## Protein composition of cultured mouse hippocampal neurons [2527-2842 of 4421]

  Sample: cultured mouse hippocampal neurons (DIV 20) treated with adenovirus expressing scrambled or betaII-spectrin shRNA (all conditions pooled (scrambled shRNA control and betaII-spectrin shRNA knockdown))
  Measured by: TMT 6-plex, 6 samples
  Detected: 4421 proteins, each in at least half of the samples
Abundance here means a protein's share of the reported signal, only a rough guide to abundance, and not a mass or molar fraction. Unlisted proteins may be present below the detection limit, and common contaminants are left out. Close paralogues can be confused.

2527. Mtx3 Metaxin | 18 ppm
2528. Syap1 Synapse-associated protein 1 | 18 ppm
2529. Mrpl47 Large ribosomal subunit protein uL29m | 18 ppm
2530. Snrnp200 U5 small nuclear ribonucleoprotein 200 kDa helicase | 18 ppm
2531. Tpd52l2 Tumor protein D54 | 18 ppm
2532. Epha7 Ephrin type-A receptor 7 | 18 ppm
2533. Rps6ka2 Ribosomal protein S6 kinase alpha-2 | 18 ppm
2534. Psme2 Proteasome activator complex subunit 2 | 18 ppm
2535. Mrpl1 Large ribosomal subunit protein uL1m | 18 ppm
2536. Syt2 Synaptotagmin-2 | 18 ppm
2537. Vps39 Vam6/Vps39-like protein | 18 ppm
2538. Coq7 NADPH-dependent 3-demethoxyubiquinone 3-hydroxylase, mitochondrial | 18 ppm
2539. Trappc5 Trafficking protein particle complex subunit 5 | 17 ppm
2540. Pfas Phosphoribosylformylglycinamidine synthase | 17 ppm
2541. Arhgef2 Rho guanine nucleotide exchange factor 2 | 17 ppm
2542. Ncan Neurocan core protein | 17 ppm
2543. Cyb5a Cytochrome b5 | 17 ppm
2544. Ctps1 CTP synthase 1 | 17 ppm
2545. Rab2b Ras-related protein Rab-2B | 17 ppm
2546. Slc44a2 Choline transporter-like protein 2 | 17 ppm
2547. Nckipsd NCK-interacting protein with SH3 domain | 17 ppm
2548. Ndufa3 NADH dehydrogenase [ubiquinone] 1 alpha subcomplex subunit 3 | 17 ppm
2549. Ptcd3 Small ribosomal subunit protein mS39 | 17 ppm
2550. Ssr1 Translocon-associated protein subunit alpha | 17 ppm
2551. Seh1l Nucleoporin SEH1 | 17 ppm
2552. Ocrl Inositol polyphosphate 5-phosphatase OCRL | 17 ppm
2553. Lamp1 Lysosome-associated membrane glycoprotein 1 | 17 ppm
2554. Adra2a Alpha-2A adrenergic receptor | 17 ppm
2555. Pi4k2a Phosphatidylinositol 4-kinase type 2-alpha | 17 ppm
2556. Atg7 Ubiquitin-like modifier-activating enzyme ATG7 | 17 ppm
2557. Rims2 Regulating synaptic membrane exocytosis protein 2 | 17 ppm
2558. Hax1 HCLS1-associated protein X-1 | 17 ppm
2559. Gabbr2 Gamma-aminobutyric acid type B receptor subunit 2 | 17 ppm
2560. Gla Alpha-galactosidase A | 17 ppm
2561. Wars2 Tryptophan--tRNA ligase, mitochondrial | 17 ppm
2562. Arfgap3 ADP-ribosylation factor GTPase-activating protein 3 | 17 ppm
2563. Zbed5 DUF4371 domain-containing protein | 17 ppm
2564. Pfkfb2 6-phosphofructo-2-kinase/fructose-2,6-bisphosphatase 2 | 17 ppm
2565. Slc25a46 Mitochondrial outer membrane protein SLC25A46 | 17 ppm
2566. Acat3 Acetyl-Coenzyme A acetyltransferase 3 | 17 ppm
2567. Ddi2 Protein DDI1 homolog 2 | 17 ppm
2568. Nav3 Neuron navigator 3 | 17 ppm
2569. Cd151 CD151 antigen | 17 ppm
2570. Rab24 Ras-related protein Rab-24 | 17 ppm
2571. Ndufb3 NADH dehydrogenase [ubiquinone] 1 beta subcomplex subunit 3 | 17 ppm
2572. Arglu1 Arginine and glutamate-rich protein 1 | 17 ppm
2573. Coq4 Ubiquinone biosynthesis protein COQ4 homolog, mitochondrial | 17 ppm
2574. Rabl6 Rab-like protein 6 | 17 ppm
2575. Trim32 E3 ubiquitin-protein ligase TRIM32 | 17 ppm
2576. Pcdhgb6 Protocadherin gamma B6 | 17 ppm
2577. Ddt D-dopachrome decarboxylase | 17 ppm
2578. Mrtfb Myocardin-related transcription factor B | 17 ppm
2579. Smap2 Stromal membrane-associated protein 2 | 17 ppm
2580. Mrps11 Small ribosomal subunit protein uS11m | 17 ppm
2581. Txnrd2 Thioredoxin reductase 2, mitochondrial | 17 ppm
2582. Anxa2 Annexin A2 | 17 ppm
2583. Atp8a2 Phospholipid-transporting ATPase IB | 17 ppm
2584. Mtmr9 Myotubularin-related protein 9 | 17 ppm
2585. Nae1 NEDD8-activating enzyme E1 regulatory subunit | 17 ppm
2586. Rgs6 Regulator of G-protein signaling 6 | 17 ppm
2587. Vps35l VPS35 endosomal protein-sorting factor-like | 17 ppm
2588. Arl2 ADP-ribosylation factor-like protein 2 | 17 ppm
2589. Agrn Agrin | 17 ppm
2590. Slirp SRA stem-loop-interacting RNA-binding protein, mitochondrial | 17 ppm
2591. Uba6 Ubiquitin-like modifier-activating enzyme 6 | 17 ppm
2592. Lpl Lipoprotein lipase | 17 ppm
2593. Reep2 Receptor expression-enhancing protein 2 | 17 ppm
2594. Ntm Neurotrimin | 17 ppm
2595. Thumpd1 THUMP domain-containing protein 1 | 17 ppm
2596. Ccdc91 Coiled-coil domain-containing protein 91 | 17 ppm
2597. Elavl3 ELAV-like protein 3 | 16 ppm
2598. Afg3l1 Mitochondrial inner membrane m-AAA protease component AFG3L1 | 16 ppm
2599. Gspt2 Eukaryotic peptide chain release factor GTP-binding subunit ERF3B | 16 ppm
2600. Dag1 Dystroglycan 1 | 16 ppm
2601. Comt Catechol O-methyltransferase | 16 ppm
2602. Aip AH receptor-interacting protein | 16 ppm
2603. Usp32 Ubiquitin carboxyl-terminal hydrolase 32 | 16 ppm
2604. Dyrk1a Dual specificity tyrosine-phosphorylation-regulated kinase 1A | 16 ppm
2605. Cmtm4 CKLF-like MARVEL transmembrane domain-containing protein 4 | 16 ppm
2606. Tecpr1 Tectonin beta-propeller repeat-containing protein 1 | 16 ppm
2607. Ttc1 Tetratricopeptide repeat protein 1 | 16 ppm
2608. Ttc3 E3 ubiquitin-protein ligase TTC3 | 16 ppm
2609. Cadps2 Calcium-dependent secretion activator 2 | 16 ppm
2610. Myg1 MYG1 exonuclease | 16 ppm
2611. Trappc12 Trafficking protein particle complex subunit 12 | 16 ppm
2612. L2hgdh L-2-hydroxyglutarate dehydrogenase, mitochondrial | 16 ppm
2613. Clstn3 Calsyntenin-3 | 16 ppm
2614. Npc1 NPC intracellular cholesterol transporter 1 | 16 ppm
2615. Lmbrd2 G-protein coupled receptor-associated protein LMBRD2 | 16 ppm
2616. Ndufb6 NADH dehydrogenase [ubiquinone] 1 beta subcomplex subunit 6 | 16 ppm
2617. Unc5c Netrin receptor UNC5C | 16 ppm
2618. Rbm26 RNA-binding protein 26 | 16 ppm
2619. Ergic3 Endoplasmic reticulum-Golgi intermediate compartment protein 3 | 16 ppm
2620. Mtx1 Metaxin-1 | 16 ppm
2621. Dnajb6 DnaJ homolog subfamily B member 6 | 16 ppm
2622. Tmem65 Transmembrane protein 65 | 16 ppm
2623. Zfyve1 Zinc finger FYVE domain-containing protein 1 | 16 ppm
2624. Tmem33 Transmembrane protein 33 | 16 ppm
2625. Slc16a7 Monocarboxylate transporter 2 | 16 ppm
2626. Mat2b Methionine adenosyltransferase 2 subunit beta | 16 ppm
2627. Commd4 COMM domain-containing protein 4 | 16 ppm
2628. Gss Glutathione synthetase | 16 ppm
2629. Cbx3 Chromobox protein homolog 3 | 16 ppm
2630. Pin4 Peptidyl-prolyl cis-trans isomerase NIMA-interacting 4 | 16 ppm
2631. Dlgap3 Disks large-associated protein 3 | 16 ppm
2632. Clcn3 H(+)/Cl(-) exchange transporter 3 | 16 ppm
2633. Gpat4 Glycerol-3-phosphate acyltransferase 4 | 16 ppm
2634. Pde4d 3',5'-cyclic-AMP phosphodiesterase 4D | 16 ppm
2635. Dcakd Dephospho-CoA kinase domain-containing protein | 16 ppm
2636. Tmem43 Transmembrane protein 43 | 16 ppm
2637. Hnmt Histamine N-methyltransferase | 16 ppm
2638. Ccny Cyclin-Y | 16 ppm
2639. Dpp9 Dipeptidyl peptidase 9 | 16 ppm
2640. Prpf40a Pre-mRNA-processing factor 40 homolog A | 16 ppm
2641. Adar Double-stranded RNA-specific adenosine deaminase | 16 ppm
2642. Xkr4 XK-related protein 4 | 16 ppm
2643. Pgbd5 PiggyBac transposable element-derived protein 5 | 16 ppm
2644. Golga4 Golgin subfamily A member 4 | 16 ppm
2645. Apex1 DNA repair nuclease/redox regulator APEX1 | 16 ppm
2646. Mpp1 55 kDa erythrocyte membrane protein | 16 ppm
2647. Mms19 MMS19 nucleotide excision repair protein homolog | 16 ppm
2648. Fam120c Constitutive coactivator of PPAR-gamma-like protein 2 | 16 ppm
2649. Copg2 Coatomer subunit gamma-2 | 16 ppm
2650. Usp24 Ubiquitin carboxyl-terminal hydrolase 24 | 16 ppm
2651. Eif3l Eukaryotic translation initiation factor 3 subunit L | 16 ppm
2652. Ccdc51 Mitochondrial potassium channel | 16 ppm
2653. Pcyt1b Choline-phosphate cytidylyltransferase B | 16 ppm
2654. Rbm14 RNA-binding protein 14 | 16 ppm
2655. Fgf12 Fibroblast growth factor 12 | 16 ppm
2656. Zc3h15 Zinc finger CCCH domain-containing protein 15 | 16 ppm
2657. Hexb Beta-hexosaminidase subunit beta | 16 ppm
2658. H1f10 H15 domain-containing protein | 16 ppm
2659. Adgrb1 Adhesion G protein-coupled receptor B1 | 16 ppm
2660. Mrps17 Small ribosomal subunit protein uS17m | 15 ppm
2661. Trappc10 Trafficking protein particle complex subunit 10 | 15 ppm
2662. Rexo2 Oligoribonuclease, mitochondrial | 15 ppm
2663. Wdr48 WD repeat-containing protein 48 | 15 ppm
2664. Armcx2 Armadillo repeat-containing X-linked protein 2 | 15 ppm
2665. Srprb Signal recognition particle receptor subunit beta | 15 ppm
2666. Gnb4 Guanine nucleotide-binding protein subunit beta-4 | 15 ppm
2667. Gopc Golgi-associated PDZ and coiled-coil motif-containing protein | 15 ppm
2668. Vars2 Valine--tRNA ligase, mitochondrial | 15 ppm
2669. Mast4 Microtubule-associated serine/threonine-protein kinase 4 | 15 ppm
2670. Gcc2 GRIP and coiled-coil domain-containing protein 2 | 15 ppm
2671. Tmem87a Transmembrane protein 87A | 15 ppm
2672. Pcdh19 Protocadherin-19 | 15 ppm
2673. Bag5 BAG family molecular chaperone regulator 5 | 15 ppm
2674. Ate1 Arginyl-tRNA--protein transferase 1 | 15 ppm
2675. Pdp1 [Pyruvate dehydrogenase [acetyl-transferring]]-phosphatase 1, mitochondrial | 15 ppm
2676. Comtd1 Catechol O-methyltransferase domain-containing protein 1 | 15 ppm
2677. Cacna1e Voltage-dependent R-type calcium channel subunit alpha-1E | 15 ppm
2678. Gnai3 Guanine nucleotide-binding protein G(i) subunit alpha-3 | 15 ppm
2679. Ppfia4 Liprin-alpha 4 | 15 ppm
2680. Cnnm4 Metal transporter CNNM4 | 15 ppm
2681. Ube2i SUMO-conjugating enzyme UBC9 | 15 ppm
2682. Slc43a2 Large neutral amino acids transporter small subunit 4 | 15 ppm
2683. Prkar1b cAMP-dependent protein kinase type I-beta regulatory subunit | 15 ppm
2684. Zranb2 Zinc finger Ran-binding domain-containing protein 2 | 15 ppm
2685. Numa1 Nuclear mitotic apparatus protein 1 | 15 ppm
2686. Clstn1 Calsyntenin-1 | 15 ppm
2687. Gstz1 Maleylacetoacetate isomerase | 15 ppm
2688. Sdk2 Protein sidekick-2 | 15 ppm
2689. Ppfia1 Ppfia1 protein | 15 ppm
2690. Man2b1 Lysosomal alpha-mannosidase | 15 ppm
2691. Srsf11 RRM domain-containing protein | 15 ppm
2692. Ccdc85a Coiled-coil domain-containing protein 85A | 15 ppm
2693. Aplp1 Amyloid beta precursor like protein 1 | 15 ppm
2694. Oxnad1 Oxidoreductase NAD-binding domain-containing protein 1 | 15 ppm
2695. Dock7 Dedicator of cytokinesis protein 7 | 15 ppm
2696. Lrsam1 E3 ubiquitin-protein ligase LRSAM1 | 15 ppm
2697. Rbbp7 Histone-binding protein RBBP7 | 15 ppm
2698. Tmem106b Transmembrane protein 106B | 15 ppm
2699. Pikfyve 1-phosphatidylinositol 3-phosphate 5-kinase | 15 ppm
2700. Dnaja3 DnaJ homolog subfamily A member 3, mitochondrial | 15 ppm
2701. Wbp4 WW domain-binding protein 4 | 15 ppm
2702. Usp33 Ubiquitin carboxyl-terminal hydrolase 33 | 15 ppm
2703. Zmpste24 CAAX prenyl protease 1 homolog | 15 ppm
2704. Micos13 MICOS complex subunit MIC13 | 15 ppm
2705. Sec14l2 SEC14-like protein 2 | 15 ppm
2706. Ppp6r1 Serine/threonine-protein phosphatase 6 regulatory subunit 1 | 15 ppm
2707. Nme3 Nucleoside diphosphate kinase 3 | 15 ppm
2708. Abcb8 Mitochondrial potassium channel ATP-binding subunit | 15 ppm
2709. Atp6ap2 Renin receptor | 15 ppm
2710. Ppp2r2d Serine/threonine-protein phosphatase 2A 55 kDa regulatory subunit B delta isoform | 15 ppm
2711. Ube2h Ubiquitin-conjugating enzyme E2 H | 15 ppm
2712. Srsf2 Serine/arginine-rich splicing factor 2 | 15 ppm
2713. Sart3 Spliceosome associated factor 3, U4/U6 recycling protein | 15 ppm
2714. Rbbp9 Serine hydrolase RBBP9 | 15 ppm
2715. Sars2 Serine--tRNA ligase, mitochondrial | 15 ppm
2716. Ttn Titin | 15 ppm
2717. Trim9 E3 ubiquitin-protein ligase TRIM9 | 15 ppm
2718. Sec11a Signal peptidase complex catalytic subunit SEC11A | 15 ppm
2719. Metap1 Methionine aminopeptidase 1 | 15 ppm
2720. Nup50 Nuclear pore complex protein Nup50 | 15 ppm
2721. Gba1 Lysosomal acid glucosylceramidase | 14 ppm
2722. Adcy3 Adenylate cyclase type 3 | 14 ppm
2723. Cox15 Heme A synthase COX15 | 14 ppm
2724. Mvb12b Multivesicular body subunit 12B | 14 ppm
2725. Oscp1 Protein OSCP1 | 14 ppm
2726. Anxa11 Annexin A11 | 14 ppm
2727. Kidins220 ANK_REP_REGION domain-containing protein | 14 ppm
2728. Csl Citrate synthase | 14 ppm
2729. Ccar1 Cell division cycle and apoptosis regulator protein 1 | 14 ppm
2730. Trappc4 Trafficking protein particle complex subunit 4 | 14 ppm
2731. Zfr Zinc finger RNA-binding protein | 14 ppm
2732. Svop Synaptic vesicle 2-related protein | 14 ppm
2733. Bcap29 B-cell receptor-associated protein 29 | 14 ppm
2734. Vamp7 Vesicle-associated membrane protein 7 | 14 ppm
2735. Nt5m 5'(3')-deoxyribonucleotidase, mitochondrial | 14 ppm
2736. Mrps24 Small ribosomal subunit protein uS3m | 14 ppm
2737. Tom1 Target of Myb1 membrane trafficking protein | 14 ppm
2738. Wasl Actin nucleation-promoting factor WASL | 14 ppm
2739. Tmx1 Thioredoxin-related transmembrane protein 1 | 14 ppm
2740. Lrrc8a Volume-regulated anion channel subunit LRRC8A | 14 ppm
2741. Gde1 Glycerophosphodiester phosphodiesterase 1 | 14 ppm
2742. Slc25a31 ADP/ATP translocase 4 | 14 ppm
2743. Slc12a2 Solute carrier family 12 member 2 | 14 ppm
2744. Lysmd1 LysM and putative peptidoglycan-binding domain-containing protein 1 | 14 ppm
2745. Mrps2 Small ribosomal subunit protein uS2m | 14 ppm
2746. Bod1l Biorientation of chromosomes in cell division protein 1-like 1 | 14 ppm
2747. Aida Axin interactor, dorsalization-associated protein | 14 ppm
2748. Pik3r1 Phosphatidylinositol 3-kinase regulatory subunit alpha | 14 ppm
2749. Kctd4 BTB/POZ domain-containing protein KCTD4 | 14 ppm
2750. Ccdc136 Coiled-coil domain-containing protein 136 | 14 ppm
2751. Hsd17b8 (3R)-3-hydroxyacyl-CoA dehydrogenase | 14 ppm
2752. Exoc6b Exocyst complex component 6B | 14 ppm
2753. Abhd11 sn-1-specific diacylglycerol lipase ABHD11 | 14 ppm
2754. Mrps26 Small ribosomal subunit protein mS26 | 14 ppm
2755. Preb Guanine nucleotide-exchange factor SEC12 | 14 ppm
2756. Purg Purine-rich element-binding protein gamma | 14 ppm
2757. Tmeff2 Tomoregulin-2 | 14 ppm
2758. Cacna2d3 Voltage-dependent calcium channel subunit alpha-2/delta-3 | 14 ppm
2759. Snx32 Sorting nexin-32 | 14 ppm
2760. Dhcr24 Delta(24)-sterol reductase | 14 ppm
2761. Tmem132e Transmembrane protein 132E | 14 ppm
2762. Fam98b Protein FAM98B | 14 ppm
2763. Yars2 Tyrosine--tRNA ligase, mitochondrial | 14 ppm
2764. Adcy9 Adenylate cyclase type 9 | 14 ppm
2765. Elac2 Zinc phosphodiesterase ELAC protein 2 | 14 ppm
2766. Larp4b La-related protein 4B | 14 ppm
2767. Hsd17b11 Estradiol 17-beta-dehydrogenase 11 | 14 ppm
2768. Tnrc6b Trinucleotide repeat-containing gene 6B protein | 14 ppm
2769. Hdhd3 Haloacid dehalogenase-like hydrolase domain-containing protein 3 | 14 ppm
2770. Map2k7 Dual specificity mitogen-activated protein kinase kinase 7 | 14 ppm
2771. Atp23 Mitochondrial inner membrane protease ATP23 homolog | 14 ppm
2772. Alyref THO complex subunit 4 | 14 ppm
2773. Ppp6r3 Serine/threonine-protein phosphatase 6 regulatory subunit 3 | 14 ppm
2774. Prrt3 Proline-rich transmembrane protein 3 | 14 ppm
2775. Emc2 ER membrane protein complex subunit 2 | 14 ppm
2776. Ddx23 RNA helicase | 14 ppm
2777. Fut8 Alpha-(1,6)-fucosyltransferase | 14 ppm
2778. Bnip1 Vesicle transport protein SEC20 | 14 ppm
2779. Cars2 Probable cysteine--tRNA ligase, mitochondrial | 14 ppm
2780. Ube4b Ubiquitin conjugation factor E4 B | 14 ppm
2781. Coro2a Coronin-2A | 14 ppm
2782. Rnf13 E3 ubiquitin-protein ligase RNF13 | 14 ppm
2783. Rab11fip2 Rab11 family-interacting protein 2 | 14 ppm
2784. Ddhd2 Triacylglycerol hydrolase DDHD2 | 13 ppm
2785. Magi2 Membrane-associated guanylate kinase, WW and PDZ domain-containing protein 2 | 13 ppm
2786. Pgam2 Phosphoglycerate mutase 2 | 13 ppm
2787. Hccs Holocytochrome c-type synthase | 13 ppm
2788. Ip6k1 Inositol hexakisphosphate kinase 1 | 13 ppm
2789. Pde10a cAMP and cAMP-inhibited cGMP 3',5'-cyclic phosphodiesterase 10A | 13 ppm
2790. Ptpn9 Tyrosine-protein phosphatase non-receptor type 9 | 13 ppm
2791. Plppr1 Phospholipid phosphatase-related protein type 1 | 13 ppm
2792. Rabgef1 Rab5 GDP/GTP exchange factor | 13 ppm
2793. Slc25a27 Mitochondrial uncoupling protein 4 | 13 ppm
2794. Pigs GPI-anchor transamidase component PIGS | 13 ppm
2795. Tmem109 Voltage-gated monoatomic cation channel TMEM109 | 13 ppm
2796. Pmvk Phosphomevalonate kinase | 13 ppm
2797. Fxn Frataxin, mitochondrial | 13 ppm
2798. Snapin SNARE-associated protein Snapin | 13 ppm
2799. Acvr2a Activin receptor type-2A | 13 ppm
2800. Cacna1i Voltage-dependent T-type calcium channel subunit alpha | 13 ppm
2801. Get4 Golgi to ER traffic protein 4 homolog | 13 ppm
2802. Bclaf1 Bcl-2-associated transcription factor 1 | 13 ppm
2803. Agpat1 1-acyl-sn-glycerol-3-phosphate acyltransferase alpha | 13 ppm
2804. Atg16l1 Autophagy-related protein 16-1 | 13 ppm
2805. Txlna Alpha-taxilin | 13 ppm
2806. Golga5 Golgin subfamily A member 5 | 13 ppm
2807. Ptgfrn Prostaglandin F2 receptor negative regulator | 13 ppm
2808. Bnip3 BCL2/adenovirus E1B 19 kDa protein-interacting protein 3 | 13 ppm
2809. Mrpl38 Large ribosomal subunit protein mL38 | 13 ppm
2810. Ppp2r5c Serine/threonine-protein phosphatase 2A 56 kDa regulatory subunit gamma isoform | 13 ppm
2811. Synj2bp Synaptojanin-2-binding protein | 13 ppm
2812. Wdr26 WD repeat-containing protein 26 | 13 ppm
2813. Srrm1 Serine/arginine repetitive matrix protein 1 | 13 ppm
2814. Capns1 Calpain small subunit 1 | 13 ppm
2815. Pnpt1 Polyribonucleotide nucleotidyltransferase 1, mitochondrial | 13 ppm
2816. Stx8 Syntaxin-8 | 13 ppm
2817. Lmnb1 Lamin-B1 | 13 ppm
2818. Sord Sorbitol dehydrogenase | 13 ppm
2819. Jakmip1 Janus kinase and microtubule-interacting protein 1 | 13 ppm
2820. Eif2a Eukaryotic translation initiation factor 2A | 13 ppm
2821. Cdh11 Cadherin-11 | 13 ppm
2822. Hmgn5 High mobility group nucleosome-binding domain-containing protein 5 | 13 ppm
2823. Il1rap Interleukin-1 receptor accessory protein | 13 ppm
2824. Hecw1 E3 ubiquitin-protein ligase HECW1 | 13 ppm
2825. Dmac2l ATP synthase subunit s, mitochondrial | 13 ppm
2826. Gale UDP-glucose 4-epimerase | 13 ppm
2827. Xrn2 5'-3' exoribonuclease 2 | 13 ppm
2828. Brd4 Bromodomain-containing protein 4 | 13 ppm
2829. Mlycd Malonyl-CoA decarboxylase, mitochondrial | 13 ppm
2830. Lamtor3 Ragulator complex protein LAMTOR3 | 13 ppm
2831. Ndrg2 Protein NDRG2 | 13 ppm
2832. Spast Spastin | 13 ppm
2833. Map2k2 Dual specificity mitogen-activated protein kinase kinase 2 | 13 ppm
2834. Dbt Lipoamide acyltransferase component of branched-chain alpha-keto acid dehydrogenase complex, mitochondrial | 13 ppm
2835. Pnck Calcium/calmodulin-dependent protein kinase type 1B | 13 ppm
2836. Faim Fas apoptotic inhibitory molecule 1 | 13 ppm
2837. Map4k3 Mitogen-activated protein kinase kinase kinase kinase 3 | 13 ppm
2838. MGI:1918234 Ester hydrolase C11orf54 homolog | 13 ppm
2839. Smarce1 SWI/SNF-related matrix-associated actin-dependent regulator of chromatin subfamily E member 1 | 13 ppm
2840. Csnk1d Casein kinase I isoform delta | 13 ppm
2841. Larp6 La-related protein 6 | 13 ppm
2842. Brsk2 Serine/threonine-protein kinase BRSK2 | 13 ppm